Protein MEMO1 (Memo1), Rattus norvegicus [Q4QQR9]

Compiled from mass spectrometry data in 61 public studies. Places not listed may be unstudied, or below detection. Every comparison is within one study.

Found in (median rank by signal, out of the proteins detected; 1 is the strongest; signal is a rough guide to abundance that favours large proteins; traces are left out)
* INS-1E cells  no. 1200 of 10000 (1 study)
* left ventricle  no. 1100 of 5400 (1 study)
* right ventricle  no. 1200 of 5300 (1 study)
* PC12 cells  no. 1000 of 3600 (3 studies, 710 to 1800)
* thymus  no. 1100 of 3800 (1 study)
* right atrium  no. 1400 of 5700 (1 study)
* left atrium  no. 1500 of 5600 (1 study)
* RCS cells  no. 1200 of 3400 (1 study)
* cardiac fibroblasts  no. 1100 of 2800 (1 study)
* NR8383 macrophages  no. 740 of 1300 (1 study)
* C6 cells  no. 780 of 1300 (1 study)
* cultured neuronal cells  no. 1700 of 6300 (1 study)
* astrocytes  no. 1400 of 3700 (1 study)
* heart  no. 1500 of 4300 (8 studies, middle half 1300 to 1900)
* NR8383 cells  no. 1400 of 3700 (2 studies, 760 to 2100)
* cardiomyocytes  no. 1600 of 4200 (2 studies, 1400 to 1700)
* INS-1 cells  no. 1700 of 5000 (1 study)
* submandibular gland  no. 1800 of 4700 (1 study)
* spleen  no. 1400 of 2600 (1 study)
* liver  no. 1600 of 3500 (9 studies, middle half 1500 to 1900)
* ovary  no. 1300 of 2400 (1 study)
* heart left ventricle  no. 1700 of 3300 (3 studies, 1400 to 2000)
* trigeminal ganglion  no. 2100 of 4800 (1 study)
* testis  no. 1600 of 3000 (4 studies, 1500 to 2000)
* skeletal muscle  no. 1500 of 2600 (2 studies, 960 to 2100)
* heart ventricle  no. 1400 of 2100 (1 study)
* kidney tubules  no. 2400 of 5900 (1 study)
* kidney  no. 2500 of 6200 (4 studies, 1800 to 2700)
* INS-1 832/13 cells  no. 1900 of 3200 (1 study)
* heart primordium  no. 3000 of 7200 (1 study)
* primitive heart tube  no. 3000 of 7100 (1 study)
* glomerulus  no. 2800 of 6200 (1 study)
* bone marrow mesenchymal stromal cells  no. 3100 of 7300 (1 study)
* spinal cord  no. 2800 of 5500 (4 studies, 1800 to 3400)
* hippocampus  no. 3300 of 6800 (4 studies, 2600 to 3900)
* frontal cortex  no. 3000 of 5800 (2 studies, 2500 to 3500)
* neurointermediate lobe of pituitary  no. 3600 of 7400 (2 studies, 3000 to 4200)
* prostate  no. 2600 of 3900 (1 study)
* cerebral cortex  no. 2700 of 3900 (1 study)
* cerebellar white matter  no. 3000 of 4900 (1 study)
* lung  no. 3100 of 5100 (3 studies, 1800 to 3200)
* spermatids  no. 2800 of 4200 (1 study)
* spermatocytes  no. 2900 of 4300 (1 study)
* cerebellum molecular layer  no. 3600 of 5100 (1 study)

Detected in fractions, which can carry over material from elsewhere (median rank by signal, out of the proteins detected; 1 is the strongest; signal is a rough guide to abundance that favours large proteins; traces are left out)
* INS-1E cells, cytoplasm  no. 600 of 6800 (1 study)

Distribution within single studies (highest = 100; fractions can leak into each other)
* testis 100, skeletal muscle 79, kidney 65, lung 48
* fractions of INS-1E cells: cytoplasm 100, whole 34, nucleus 3, membranes 2

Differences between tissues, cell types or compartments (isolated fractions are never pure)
* Rattus norvegicus INS-1E cells; cytoplasm vs total lysate: 2.2-fold higher (n=3)
* Rattus norvegicus INS-1E cells; membrane fraction vs total lysate: 20-fold lower (n=3)
* Rattus norvegicus INS-1E cells; nucleus vs total lysate: 14-fold lower (n=3)
* heart tissue of rats; left atrium vs left ventricle: 1.8-fold lower (n=3)
* Rattus norvegicus; testis vs kidney: 1.6-fold higher (n=4)
* Rattus norvegicus; testis vs liver: 1.9-fold higher (n=3)